Proteome of Akkermansia muciniphila BAA-835 grown alone in brain heart infusion base medium [1-435 of 1306]

Akkermansia muciniphila is a gut bacterium that lives in the mucus layer and specialises in breaking down host mucin glycans; it is being explored as a probiotic. Here the type strain was grown on its own, anaerobically at 37 °C, in brain heart infusion broth without added glucose, N-acetylglucosamine, mucin or dietary fibre. Cells were harvested after 24 h of growth and the whole-cell lysate was analysed by label-free shotgun proteomics.

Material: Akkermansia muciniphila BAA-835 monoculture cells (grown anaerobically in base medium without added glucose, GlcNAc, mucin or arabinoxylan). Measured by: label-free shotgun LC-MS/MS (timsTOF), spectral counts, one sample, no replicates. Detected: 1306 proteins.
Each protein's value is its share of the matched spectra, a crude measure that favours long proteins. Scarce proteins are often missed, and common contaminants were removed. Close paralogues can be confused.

Autotransporter domain-containing protein (CXU09_06955): 11000 ppm; Glutamate decarboxylase (CXU09_04460): 9200 ppm; Chaperonin GroEL (groL): 8200 ppm; Pyruvate, phosphate dikinase (CXT95_09705): 7500 ppm; Chaperone protein DnaK (dnaK): 6400 ppm; Tetratricopeptide repeat protein (CXT95_07435): 5700 ppm; DNA-directed RNA polymerase subunit beta (rpoB): 5500 ppm; beta-galactosidase (CXT95_05630): 4900 ppm; Insulinase family protein (CXU09_05525): 4800 ppm; Tetratricopeptide repeat protein (CXT95_03030): 4600 ppm; Elongation factor Tu (tuf): 4500 ppm; Autotransporter domain-containing protein (CXT95_02360): 4400 ppm; DNA-directed RNA polymerase subunit beta' (rpoC): 4400 ppm; ATP-dependent helicase (CXT95_05295): 4200 ppm; Chaperone protein ClpB (clpB): 4200 ppm; Beta-N-acetylhexosaminidase (CXT95_00285): 4000 ppm; ROK family protein (CXT95_06920): 3900 ppm; Polyribonucleotide nucleotidyltransferase (pnp): 3900 ppm; NDP-hexose 4-ketoreductase (CXT95_01280): 3900 ppm; Enolase (eno): 3800 ppm; Glyceraldehyde-3-phosphate dehydrogenase (gap): 3800 ppm; Catalase (CXU09_09960): 3700 ppm; M42 family peptidase (CXU09_10635): 3400 ppm; Beta-galactosidase (CXT95_08700): 3400 ppm; Tetratricopeptide repeat protein (CXT95_04600): 3300 ppm; Fumarate hydratase class I (CXT95_00245): 3200 ppm; Elongation factor G (fusA): 3200 ppm; Phosphoenolpyruvate carboxykinase (pckG): 3200 ppm.
Uncharacterized protein (CXT95_08155): 3100 ppm; methylmalonyl-CoA mutase (CXT95_09670): 3100 ppm; L-fucose isomerase (fucI): 3100 ppm; succinate dehydrogenase (sdhA): 3100 ppm; Chaperone protein HtpG (htpG): 3000 ppm; Alpha-2-macroglobulin domain protein (CXT95_03970): 3000 ppm; Alpha-xylosidase (CXU09_05995): 3000 ppm; Glycine dehydrogenase (decarboxylating) (gcvP): 2900 ppm; Cell division protein FtsA (CXT95_03045): 2900 ppm; 30S ribosomal protein S1 (CXU22_02920): 2900 ppm; Uncharacterized protein (CXT95_02350): 2800 ppm; Phosphoglycerate kinase (pgk): 2700 ppm; Uncharacterized protein (CXT95_04800): 2700 ppm; TonB-dependent receptor (CXU09_01155): 2700 ppm; Thioredoxin (trxA): 2700 ppm; Autotransporter domain-containing protein (CXT95_04115): 2700 ppm; Carbamoyl phosphate synthase large chain (carB_2): 2700 ppm; Tetratricopeptide repeat protein (CXU09_03215): 2600 ppm; Mucin-associated surface protein (MASP) (CXU09_10640): 2600 ppm; NADH-quinone oxidoreductase subunit L (CXT95_03730): 2600 ppm; F5/8 type C domain-containing protein (CXT95_01240): 2600 ppm; Superoxide dismutase (CXT95_03820): 2600 ppm; Thioredoxin domain-containing protein (CXU09_00145): 2600 ppm; Alpha-glucan family phosphorylase (CXU09_03705): 2500 ppm; Uncharacterized protein (AMLFYP55_01578): 2500 ppm; assimilatory sulfite reductase (NADPH) (CXT95_06680): 2500 ppm; Protein translocase subunit SecA (secA): 2400 ppm; Aminotransferase (CXU09_01635): 2400 ppm.
Uncharacterized protein (CXT95_07600): 2400 ppm; Type IV pili twitching motility protein PilT (CXT95_01865): 2300 ppm; Large ribosomal subunit protein uL2 (rplB): 2300 ppm; Methylmalonyl-CoA mutase (CXT95_09665): 2300 ppm; Outer membrane protein assembly factor BamA (bamA): 2300 ppm; DNA polymerase III subunit alpha (CXU09_04470): 2200 ppm; Uncharacterized protein (CXU09_10555): 2200 ppm; Tetratricopeptide repeat protein (A0AAP8NMC9): 2200 ppm; Vitamin B12-dependent ribonucleotide reductase (CXT95_09730): 2200 ppm; NIF system FeS cluster assembly NifU N-terminal domain-containing protein (CXT95_10080): 2200 ppm; Multifunctional fusion protein (msrB): 2200 ppm; Pseudouridine synthase (CXT95_01995): 2200 ppm; Pyruvate carboxyltransferase (CXT95_09420): 2200 ppm; Pyruvate:ferredoxin (Flavodoxin) oxidoreductase (nifJ): 2200 ppm; Glucose-6-phosphate isomerase (pgi): 2200 ppm; 1,4-alpha-glucan branching enzyme (CXT95_05385): 2200 ppm; Threonine--tRNA ligase (thrS): 2200 ppm; Transcription termination/antitermination protein NusA (nusA): 2200 ppm; Tail-specific protease (CXT95_03620): 2200 ppm; Uncharacterized protein (CXU09_08370): 2200 ppm; Fructose-bisphosphate aldolase (CXT95_06135): 2100 ppm; Phosphomannomutase (CXT95_01805): 2100 ppm; DNA gyrase subunit B (gyrB): 2100 ppm; DNA topoisomerase (CXT95_11680): 2100 ppm; Succinate--CoA ligase (sucC): 2100 ppm; Uncharacterized protein (CXU09_00265): 2100 ppm; Type II secretion system protein E (CXT95_03850): 2000 ppm; TonB-dependent receptor plug domain-containing protein (CXT95_08520): 2000 ppm.
Sugar-binding protein (CXT95_00200): 2000 ppm; ATP-dependent helicase (CXT95_09470): 2000 ppm; Formate--tetrahydrofolate ligase (fhs): 2000 ppm; Flotillin-like protein FloA (floA): 1900 ppm; Thioredoxin domain-containing protein (CXT95_09120): 1900 ppm; UvrABC system protein A (uvrA_2): 1900 ppm; Glutamate dehydrogenase (CXT95_09315): 1900 ppm; alpha-L-fucosidase (CXT95_08215): 1900 ppm; Meso-diaminopimelate D-dehydrogenase (CXU09_05580): 1900 ppm; Beta-ketoacyl-[acyl-carrier-protein] synthase III (fabH): 1900 ppm; Multifunctional fusion protein (rho): 1900 ppm; CTP synthase (pyrG): 1900 ppm; oligopeptidase A (CXT95_00615): 1900 ppm; Sulfatase (CXT95_02900): 1900 ppm; L-glutamate gamma-semialdehyde dehydrogenase (CXU09_09940): 1900 ppm; beta-N-acetylhexosaminidase (CXT95_06990): 1900 ppm; Ribonuclease G (CXT95_07450): 1900 ppm; Tetratricopeptide repeat protein (CXU09_11620): 1900 ppm; YlbF family regulator (CXT95_03840): 1900 ppm; non-specific protein-tyrosine kinase (CXT95_00600): 1800 ppm; EF-hand domain-containing protein (CXT95_04280): 1800 ppm; Acetolactate synthase (ilvB): 1800 ppm; Malate dehydrogenase (mdh): 1800 ppm; Teneurin-like YD-shell domain-containing protein (CXT95_10860): 1800 ppm; Acyl-CoA carboxylase subunit beta (CXT95_02215): 1800 ppm; Xaa-Pro aminopeptidase (CXT95_03070): 1800 ppm; Isoleucine--tRNA ligase (ileS): 1800 ppm; ATP synthase subunit beta (atpD): 1800 ppm.
Transcription elongation factor GreA (CXT95_07505): 1800 ppm; RNA helicase (CXT95_07915): 1800 ppm; NAD(P)H-dependent oxidoreductase (CXT95_00280): 1800 ppm; Uncharacterized protein (CXU09_02215): 1800 ppm; Saccharopine dehydrogenase (CXT95_01770): 1800 ppm; Uncharacterized protein (CXT95_03495): 1800 ppm; ATP-dependent zinc metalloprotease FtsH (ftsH): 1800 ppm; Ribonucleoside triphosphate reductase (CXT95_11865): 1800 ppm; Acetyl-CoA hydrolase (CXT95_02190): 1800 ppm; Succinate dehydrogenase/fumarate reductase iron-sulfur subunit (CXU09_05880): 1800 ppm; Type II/III secretion system secretin-like domain-containing protein (CXU09_01375): 1800 ppm; Type IV pili twitching motility protein PilT (CXT95_01860): 1800 ppm; Phosphoribosylaminoimidazole-succinocarboxamide synthase (purC): 1700 ppm; exo-alpha-sialidase (CXU09_07295): 1700 ppm; enoyl-[acyl-carrier-protein] reductase (CXU09_11030): 1700 ppm; Uncharacterized protein (CXU09_05335): 1700 ppm; PpiC domain-containing protein (CXU09_01585): 1700 ppm; N-acetylglucosamine-6-phosphate deacetylase (nagA): 1700 ppm; Non-specific protein-tyrosine kinase (CXT95_04770): 1700 ppm; PDZ domain-containing protein (CXT95_00430): 1700 ppm; ATP synthase subunit alpha (atpA): 1700 ppm; Nucleotidyltransferase (CXU09_07540): 1700 ppm; Aspartate--tRNA(Asp/Asn) ligase (aspS): 1700 ppm; Uncharacterized protein (CXT95_10780): 1700 ppm; NADH-quinone oxidoreductase subunit NuoF (CXT95_03725): 1700 ppm; Mucin desulfatase (CXT95_00875): 1700 ppm; Serine hydroxymethyltransferase (rpiB): 1700 ppm; Elongation factor Ts (tsf): 1700 ppm.
Bifunctional purine biosynthesis protein PurH (purH): 1600 ppm; Ketol-acid reductoisomerase (NADP(+)) (ilvC): 1600 ppm; DUF255 domain-containing protein (CXT95_08480): 1600 ppm; PRTRC system protein C (CXT95_09580): 1600 ppm; Sel1 repeat family protein (CXT95_00115): 1600 ppm; Arylsulfatase (CXT95_01620): 1600 ppm; DeoR/GlpR transcriptional regulator (CXU09_04935): 1600 ppm; Hydrogenase accessory protein HypB (hypB): 1600 ppm; Aminotransferase (CXU09_06875): 1600 ppm; F5/8 type C domain-containing protein (CXT95_00845): 1500 ppm; Polyphosphate kinase (ppk1): 1500 ppm; Alpha-N-acetylgalactosaminidase (CXU09_07615): 1500 ppm; Tyrosine--tRNA ligase (CXT95_01730): 1500 ppm; Uncharacterized protein (CXT95_08370): 1500 ppm; Uncharacterized protein (CXT95_02635): 1500 ppm; Molecular chaperone DnaK (CXT95_01490): 1500 ppm; Succinate--CoA ligase (sucD): 1500 ppm; Enoyl-[acyl-carrier-protein] reductase (CXT95_03560): 1500 ppm; Large ribosomal subunit protein uL15 (rplO): 1500 ppm; Uncharacterized protein (CXT95_03285): 1500 ppm; Uncharacterized oxidoreductase YghA (CXU09_06455): 1500 ppm; Uncharacterized protein (CXT95_02640): 1500 ppm; Sulfatase (CXT95_07920): 1500 ppm; DNA-directed RNA polymerase subunit alpha (rpoA): 1500 ppm; M42 family peptidase (CXT95_07470): 1500 ppm; Adenosylhomocysteinase (ahcY): 1500 ppm; Theronine dehydrogenase (CXT95_00385): 1500 ppm; GDP-mannose 4,6-dehydratase (gmd): 1500 ppm.
Type II secretion system F family protein (CXU09_01660): 1500 ppm; O-acetylhomoserine aminocarboxypropyltransferase (CXT95_09530): 1500 ppm; Enterotoxin (CXT95_02145): 1500 ppm; Peroxiredoxin (CXT95_05035): 1500 ppm; Proline--tRNA ligase (proS): 1500 ppm; Beta-galactosidase (CXT95_03375): 1500 ppm; 2-amino-3-ketobutyrate coenzyme A ligase (kbl): 1500 ppm; Serine--tRNA ligase (serS): 1500 ppm; Uridylate kinase (pyrH): 1400 ppm; Ribonuclease R (rnr): 1400 ppm; MarR family transcriptional regulator (CXU09_06150): 1400 ppm; Beta-galactosidase (CXU09_06490): 1400 ppm; Large ribosomal subunit protein bL12 (rplL): 1400 ppm; GGGtGRT protein (CXT95_10075): 1400 ppm; Type II secretion system protein (CXT95_08205): 1400 ppm; Large ribosomal subunit protein uL14 (rplN): 1400 ppm; inorganic diphosphatase (CXT95_02660): 1400 ppm; Class II aldolase family protein (CXT95_10460): 1400 ppm; Flotillin (CXU09_05535): 1400 ppm; Nickel-dependent hydrogenase large subunit (CXU09_08005): 1400 ppm; AsmA-like C-terminal domain-containing protein (CXT95_03575): 1400 ppm; Amidophosphoribosyltransferase (CXT95_07885): 1400 ppm; Protease Do-like PDZ domain-containing protein (CXU09_07040): 1400 ppm; non-specific serine/threonine protein kinase (CXT95_04725): 1400 ppm; LL-diaminopimelate aminotransferase (CXT95_11090): 1400 ppm; Peptidyl-prolyl cis-trans isomerase (CXT95_07020): 1400 ppm; Peptidase M60 (CXU09_07290): 1400 ppm; DJ-1 family protein (CXT95_11445): 1400 ppm.
PDZ domain-containing protein (CXT95_10385): 1400 ppm; Translation initiation factor IF-2 (infB): 1400 ppm; Phenylalanine--tRNA ligase beta subunit (pheT): 1300 ppm; UTP--glucose-1-phosphate uridylyltransferase (CXT95_05435): 1300 ppm; Glycosyl hydrolase family 13 catalytic domain-containing protein (CXT95_03585): 1300 ppm; UDP-N-acetylmuramoyl-L-alanyl-D-glutamate--2,6-diaminopimelate ligase (murE): 1300 ppm; Type II/IV secretion system protein (CXT95_03855): 1300 ppm; KpsF/GutQ family sugar-phosphate isomerase (CXT95_07545): 1300 ppm; DUF883 domain-containing protein (CXT95_01840): 1300 ppm; Tetratricopeptide repeat protein (CXT95_07845): 1300 ppm; 2-hydroxyacid dehydrogenase (CXT95_05880): 1300 ppm; Multifunctional fusion protein (secD): 1300 ppm; Thioredoxin reductase (trxB): 1300 ppm; RNA polymerase sigma factor SigA (rpoD): 1300 ppm; Thioredoxin domain-containing protein (CXU09_09885): 1300 ppm; Large ribosomal subunit protein uL3 (rplC): 1300 ppm; 3-isopropylmalate dehydratase large subunit (leuC): 1300 ppm; Cycloartenol synthase (CXU09_05235): 1300 ppm; Riboflavin biosynthesis protein RibBA (ribBA): 1200 ppm; MBL fold metallo-hydrolase (CXU09_03720): 1200 ppm; Rubrerythrin (CXU09_09875): 1200 ppm; Galactokinase (galK): 1200 ppm; Transcription termination/antitermination protein NusG (nusG): 1200 ppm; dTDP-glucose 4,6-dehydratase (CXU09_07550): 1200 ppm; Esterase EstA (estA_5): 1200 ppm; 2-alkenal reductase (CXT95_06415): 1200 ppm; AAA family ATPase (CXT95_00370): 1200 ppm; Major facilitator superfamily (MFS) profile domain-containing protein (CXU09_02490): 1200 ppm.
Uncharacterized protein (CXU09_04980): 1200 ppm; DNA polymerase I (polA): 1200 ppm; D-3-phosphoglycerate dehydrogenase (CXU09_06860): 1200 ppm; AsmA-like C-terminal domain-containing protein (CXT95_10470): 1200 ppm; Adenylosuccinate synthetase (purA): 1200 ppm; Adenylosuccinate lyase (CXU09_09215): 1200 ppm; Alcohol dehydrogenase (CXU09_09075): 1200 ppm; MFS transporter (CXT95_08080): 1200 ppm; PA14 domain-containing protein (CXU09_03185): 1200 ppm; DUF7088 domain-containing protein (CXT95_00745): 1200 ppm; Protein arginine kinase (CXT95_01275): 1200 ppm; Alpha-amylase (CXT95_10580): 1200 ppm; Sulfatase (CXU09_06105): 1200 ppm; starch synthase (CXU09_08855): 1200 ppm; Uncharacterized protein (CXU09_03330): 1200 ppm; Dipeptidase (CXT95_05345): 1200 ppm; Protein RecA (recA): 1200 ppm; Dihydrolipoyl dehydrogenase (lpdA): 1200 ppm; Transketolase (tkt): 1200 ppm; Alanine--tRNA ligase (alaS): 1200 ppm; Multifunctional fusion protein (fabZ): 1200 ppm; 2-isopropylmalate synthase (leuA_2): 1200 ppm; Phospho-2-dehydro-3-deoxyheptonate aldolase (CXT95_06025): 1200 ppm; Acetylornithine transaminase (CXT95_11810): 1200 ppm; Glyoxalase/Bleomycin resistance protein/Dioxygenase superfamily protein (AMLFYP55_02523): 1200 ppm; RND transporter (CXT95_09370): 1200 ppm; 12-oxophytodienoate reductase (CXU22_01085): 1200 ppm; Disulfide bond chaperone (CXT95_07025): 1200 ppm.
Terpene cyclase/mutase family protein (CXU09_12085): 1200 ppm; Polysaccharide deacetylase family protein (CXT95_04290): 1100 ppm; Ribosome-recycling factor (frr): 1100 ppm; Formate acetyltransferase (pflB): 1100 ppm; oxoglutarate dehydrogenase (succinyl-transferring) (sucA): 1100 ppm; Small ribosomal subunit protein uS2 (rpsB): 1100 ppm; Glycosyl hydrolase (CXU09_12105): 1100 ppm; ATP-grasp domain-containing protein (CXU09_06730): 1100 ppm; Tetratricopeptide repeat protein (CXT95_11355): 1100 ppm; Trigger factor (tig): 1100 ppm; Beta sliding clamp (dnaN): 1100 ppm; Hydrophobe/amphiphile efflux-1 family RND transporter (CXT95_09375): 1100 ppm; Uncharacterized protein (CXU09_01735): 1100 ppm; Prepilin-type N-terminal cleavage/methylation domain-containing protein (CXT95_04180): 1100 ppm; L-fuculokinase (fucK): 1100 ppm; uroporphyrinogen-III C-methyltransferase (cobA): 1100 ppm; Glutamate--tRNA ligase (gltX): 1100 ppm; NUDIX domain-containing protein (CXU09_04930): 1100 ppm; Protein kinase domain-containing protein (CXU09_00735): 1100 ppm; Cysteine--tRNA ligase (cysS): 1100 ppm; Large ribosomal subunit assembly factor BipA (typA): 1100 ppm; Glutamate/gamma-aminobutyrate antiporter (gadC): 1100 ppm; DNA topoisomerase (ATP-hydrolyzing) (CXU09_02965): 1100 ppm; Sodium ion-translocating decarboxylase subunit beta (CXT95_02200): 1100 ppm; Small ribosomal subunit protein uS3 (rpsC): 1100 ppm; Outer membrane beta-barrel protein (CXU09_02565): 1100 ppm; Ureidoglycolate lyase (CXT95_01295): 1100 ppm; P-type Ca(2+) transporter (CXT95_02135): 1100 ppm.
Small ribosomal subunit protein uS11 (rpsK): 1100 ppm; threonine ammonia-lyase (CXT95_06940): 1100 ppm; Osmotically inducible protein OsmC (CXT95_04110): 1100 ppm; Alpha/beta hydrolase (CXT95_10625): 1000 ppm; Aspartokinase (CXT95_09765): 1000 ppm; Phosphoribosylformylglycinamidine synthase (CXT95_07480): 1000 ppm; Tetratricopeptide repeat protein (CXT95_06825): 1000 ppm; Transporter (CXT95_11330): 1000 ppm; GTPase Obg (obg): 1000 ppm; beta-N-acetylhexosaminidase (CXT95_09990): 1000 ppm; Autotransporter domain-containing protein (CXT95_06950): 1000 ppm; CBM6 domain-containing protein (CXU09_02415): 1000 ppm; Uncharacterized protein (CXU09_08850): 1000 ppm; Small ribosomal subunit protein uS4 (rpsD): 1000 ppm; Aliphatic sulfonate ABC transporter substrate-binding protein (CXT95_08135): 1000 ppm; N-acylglucosamine 2-epimerase (CXT95_09870): 1000 ppm; AMP nucleosidase (CXU09_02060): 1000 ppm; Glutamine--tRNA ligase (glnS): 1000 ppm; Valine--tRNA ligase (valS): 1000 ppm; Citrate synthase (CXT95_03915): 1000 ppm; Citramalate synthase (CXT95_09390): 1000 ppm; Efflux RND transporter periplasmic adaptor subunit (CXT95_09380): 1000 ppm; methionine--tRNA ligase (CXT95_00455): 1000 ppm; Aldose 1-epimerase (CXT95_05125): 1000 ppm; Ferritin (CXU09_11895): 990 ppm; Cupin domain-containing protein (CXT95_11605): 990 ppm; Glycine zipper 2TM domain-containing protein (CXT95_05120): 990 ppm; Phosphate acetyl/butaryl transferase domain-containing protein (CXT95_04690): 990 ppm.
Uncharacterized protein (CXT95_01655): 990 ppm; MotA/TolQ/ExbB proton channel family protein (CXU22_02390): 990 ppm; Histidinol-phosphate aminotransferase (hisC): 990 ppm; Peptidase C39-like domain-containing protein (CXT95_06295): 990 ppm; DUF4340 domain-containing protein (CXU09_07690): 990 ppm; Alpha-N-acetylglucosaminidase (CXT95_02685): 990 ppm; Glutamine synthetase type III (CXU09_03115): 990 ppm; ATP-dependent 6-phosphofructokinase (pfkA): 990 ppm; Argininosuccinate lyase (argH): 990 ppm; Large ribosomal subunit protein bL9 (rplI): 990 ppm; Lipocalin (CXU09_11115): 990 ppm; mannose-1-phosphate guanylyltransferase (CXT95_11130): 990 ppm; HlyD family efflux transporter periplasmic adaptor subunit (CXU09_06920): 990 ppm; Thioredoxin domain-containing protein (CXU09_02155): 990 ppm; Hydrophobe/amphiphile efflux-1 family RND transporter (CXT95_02125): 950 ppm; Phosphoribosylformylglycinamidine synthase subunit PurL (purL): 950 ppm; MoxR family ATPase (CXT95_10735): 950 ppm; Outer membrane protein class 4 (rmpM): 950 ppm; Pyridoxine 5'-phosphate synthase (pdxJ): 950 ppm; Aminotransferase (CXT95_05285): 950 ppm; 6-phosphofructokinase (CXT95_02170): 950 ppm; Uncharacterized protein (CXU09_00005): 950 ppm; Cytochrome c domain-containing protein (CXU09_08405): 950 ppm; Large ribosomal subunit protein uL10 (rplJ): 950 ppm; GMP synthase (glutamine-hydrolyzing) (CXU09_06680): 950 ppm; RND efflux pump membrane fusion protein barrel-sandwich domain-containing protein (CXU09_02735): 950 ppm; glycine--tRNA ligase (CXU09_05610): 950 ppm; Tryptophanase (CXT95_09610): 950 ppm.
GTPase Der (der): 950 ppm; Uncharacterized protein (CXT95_07560): 950 ppm; HEAT repeat domain-containing protein (CXU09_04695): 950 ppm; Lysine--tRNA ligase (lysS): 900 ppm; Acyl carrier protein (acpP): 900 ppm; Single-stranded DNA-binding protein (CXT95_10285): 900 ppm; Copper-translocating P-type ATPase (CXU09_10590): 900 ppm; Small ribosomal subunit protein bS21 (rpsU): 900 ppm; NADH-quinone oxidoreductase subunit D (nuoD): 900 ppm; ATP-dependent Clp protease ATP-binding subunit ClpX (clpX): 900 ppm; Uncharacterized protein (CXU09_08355): 900 ppm; Secreted protein (CXT95_05305): 900 ppm; Uncharacterized protein (AMLFYP55_01894): 900 ppm; DNA-directed RNA polymerase subunit omega (CXT95_03895): 900 ppm; 4-hydroxy-3-methylbut-2-enyl diphosphate reductase (ispH): 900 ppm; NAD(P)H-dependent oxidoreductase (CXT95_04615): 900 ppm; Uncharacterized protein (CXT95_01455): 900 ppm; Efflux RND transporter periplasmic adaptor subunit (CXU09_09700): 900 ppm; 4-hydroxy-tetrahydrodipicolinate reductase (dapB): 900 ppm; Aldo/keto reductase (CXT95_10630): 860 ppm; Inosine-5'-monophosphate dehydrogenase (guaB): 860 ppm; Signal recognition particle protein (ffh): 860 ppm; Corrinoid adenosyltransferase (CXT95_11610): 860 ppm; Alkyl sulfatase C-terminal domain-containing protein (CXU09_09660): 860 ppm; 2,3-bisphosphoglycerate-dependent phosphoglycerate mutase (gpmA): 860 ppm; HU family DNA-binding protein (CXT95_10110): 860 ppm; Class I SAM-dependent rRNA methyltransferase (CXT95_10530): 860 ppm; Insulinase family protein (CXT95_05110): 860 ppm.
UDP-N-acetylmuramate:L-alanyl-gamma-D-glutamyl-meso-diaminopimelate ligase (mpl): 860 ppm; LPS-assembly protein LptD (CXT95_04625): 860 ppm; Aminoglycoside phosphotransferase family protein (CXT95_06095): 860 ppm; peptidylprolyl isomerase (CXT95_01870): 860 ppm; SLA1 homology domain-containing protein (CXT95_04715): 860 ppm; ATP phosphoribosyltransferase (hisG): 860 ppm; Argininosuccinate synthase (argG): 860 ppm; Thioredoxin domain-containing protein (CXT95_10400): 860 ppm; DUF488 domain-containing protein (CXT95_01450): 860 ppm; Diaminopimelate decarboxylase (lysA): 860 ppm; Glutamyl-tRNA(Gln) amidotransferase subunit A (gatA): 860 ppm; 2-acyl-glycerophospho-ethanolamine acyltransferase (CXU09_11600): 860 ppm; Phosphoribosylamine--glycine ligase (purD): 860 ppm; Organic solvent tolerance-like N-terminal domain-containing protein (CXT95_06355): 860 ppm; Aminomethyltransferase (gcvT): 820 ppm; Glucosamine-6-phosphate deaminase (nagB): 820 ppm; Glycosyl hydrolase family 98 putative carbohydrate-binding module domain-containing protein (CXU09_05005): 820 ppm; Peptidyl-prolyl cis-trans isomerase (CXU09_02985): 820 ppm; NodB homology domain-containing protein (CXT95_03705): 820 ppm; PA14 domain-containing protein (CXT95_11410): 820 ppm; TlpA family protein disulfide reductase (CXT95_00645): 820 ppm; Fe-S cluster assembly ATPase SufC (sufC): 820 ppm; DNA topoisomerase (CXU09_00255): 820 ppm; Ribosome-binding ATPase YchF (ychF): 820 ppm; Ankyrin repeat domain-containing protein (CXU09_04680): 820 ppm; Aspartate carbamoyltransferase (pyrB): 820 ppm; Small ribosomal subunit protein uS8 (rpsH): 820 ppm; Oxidoreductase (CXU09_07805): 820 ppm.
Ribose-phosphate pyrophosphokinase (prs): 820 ppm; 2,3-bisphosphoglycerate-independent phosphoglycerate mutase (gpmI): 820 ppm; Prepilin-type cleavage/methylation domain-containing protein (CXT95_06020): 820 ppm; Pyruvate kinase (pyk): 820 ppm; Soluble ligand binding domain-containing protein (CXT95_04765): 820 ppm; DUF3313 domain-containing protein (CXU09_08340): 820 ppm; Polymer-forming cytoskeletal protein (CXT95_05055): 820 ppm; Anthranilate phosphoribosyltransferase (trpD): 770 ppm; Acetyltransferase (CXU09_04520): 770 ppm; Aldo/keto reductase (CXT95_05260): 770 ppm; Ornithine carbamoyltransferase (argF): 770 ppm; Small ribosomal subunit protein uS5 (rpsE): 770 ppm; Lipid A biosynthesis acyltransferase (CXT95_04095): 770 ppm; Protein kinase domain-containing protein (CXT95_02240): 770 ppm; L-threonine 3-dehydrogenase (tdh): 770 ppm; Iron-sulfur cluster carrier protein (CXT95_09405): 770 ppm; Peptidase S11 D-alanyl-D-alanine carboxypeptidase A N-terminal domain-containing protein (CXU09_02175): 770 ppm; UDP-glucose 6-dehydrogenase (CXU09_02425): 770 ppm; HD domain-containing protein (CXU09_10790): 770 ppm; Uncharacterized protein (CXU09_04230): 770 ppm; F5/8 type C domain-containing protein (CXU09_06315): 770 ppm; ABC transporter ATP-binding protein (CXT95_05340): 770 ppm; Ribosomal RNA small subunit methyltransferase A (rsmA): 770 ppm; Glutamyl-tRNA amidotransferase (CXT95_01310): 770 ppm; Alpha-ketoacid dehydrogenase subunit beta (CXU09_10540): 770 ppm; 2-oxoisovalerate dehydrogenase subunit alpha (CXT95_11735): 730 ppm; Dihydroorotase (CXU09_00340): 730 ppm; 1-deoxy-D-xylulose-5-phosphate synthase (dxs): 730 ppm.
Large ribosomal subunit protein uL6 (rplF): 730 ppm; Metal-dependent hydrolase (CXT95_05555): 730 ppm; Malate dehydrogenase (CXU09_08150): 730 ppm; Cysteine desulfurase (CXT95_02255): 730 ppm; Uncharacterized protein (CXT95_05785): 730 ppm; Acetylglutamate kinase (argB): 730 ppm; Acyl-[acyl-carrier-protein]--UDP-N-acetylglucosamine O-acyltransferase (lpxA): 730 ppm; Insulinase family protein (CXT95_07255): 730 ppm; Polyprenyl synthetase family protein (CXU09_03085): 730 ppm; Uncharacterized protein (CXT95_08000): 730 ppm; NAD(P)H-dependent oxidoreductase subunit E (CXT95_03720): 730 ppm; Dihydrolipoamide acetyltransferase component of pyruvate dehydrogenase complex (CXU09_10185): 730 ppm; VWFA domain-containing protein (CXT95_10755): 730 ppm; Efflux RND transporter periplasmic adaptor subunit (CXU09_03605): 730 ppm; Uncharacterized protein (CXT95_11265): 730 ppm.

Besides the usual abundant chaperones (GroEL, DnaK, ClpB, HtpG), translation factors and glycolytic enzymes, the top of the list holds several glycan-processing enzymes, including beta-galactosidases, a beta-N-acetylhexosaminidase, an alpha-xylosidase and L-fucose isomerase, in keeping with this organism's mucin-foraging lifestyle. Surface-exposed autotransporter-domain proteins and tetratricopeptide-repeat proteins also rank highly. Many proteins are named by locus tags from other A. muciniphila genome assemblies, so gene labels may not match the BAA-835 annotation.